Zymomonas mobilis ZMO1107, Transcriptional regulator, AsnC family

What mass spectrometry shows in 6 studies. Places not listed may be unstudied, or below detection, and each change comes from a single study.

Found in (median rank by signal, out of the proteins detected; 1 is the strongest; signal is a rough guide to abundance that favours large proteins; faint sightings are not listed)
- cultured cells	rank 130 of 1500 (6 studies, 85 to 320)

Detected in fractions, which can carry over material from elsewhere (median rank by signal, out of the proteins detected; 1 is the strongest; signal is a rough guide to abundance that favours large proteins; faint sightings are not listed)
- cultured cells, culture medium	rank 82 of 1200 (1 study)

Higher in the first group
- 25% hydrolysate vs minimal medium — Zymomonas mobilis ZM4 cultures grown anaerobically — 1.6× (n=3)
- 50% hydrolysate vs minimal medium — Zymomonas mobilis ZM4 cultures grown anaerobically — 2.2× (n=3)
- 100% hydrolysate vs minimal medium — Zymomonas mobilis ZM4 cultures grown anaerobically — 2.6× (n=3)
- 0.15 M isobutanol vs untreated minimal medium — Zymomonas mobilis ZM4 cultures grown anaerobically — 1.7× (n=4)

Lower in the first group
- cellobiose-adapted growth vs glucose growth — cell pellets of Zymomonas mobilis ZM4 expressing Caulobacter crescentus glycosyl hydrolase GH3 — 2× (n=3)
- cellobiose-adapted growth vs glucose growth — extracellular fraction (culture supernatant) of Zymomonas mobilis ZM4 expressing Caulobacter crescentus glycosyl hydrolase GH3 — 2.1× (n=3)
- aerobic vs anaerobic growth, rich medium, stationary phase — Zymomonas mobilis ZM4 cells grown in rich medium with glucose — 2× (n=3)
- minimal vs rich medium, anaerobic, growth phase — Zymomonas mobilis ZM4 cells grown in minimal medium with glucose vs Zymomonas mobilis ZM4 cells grown in rich medium with glucose — 1.7× (n=3)
- minimal vs rich medium, anaerobic, stationary phase — Zymomonas mobilis ZM4 cells grown in minimal medium with glucose vs Zymomonas mobilis ZM4 cells grown in rich medium with glucose — 2.6× (n=3)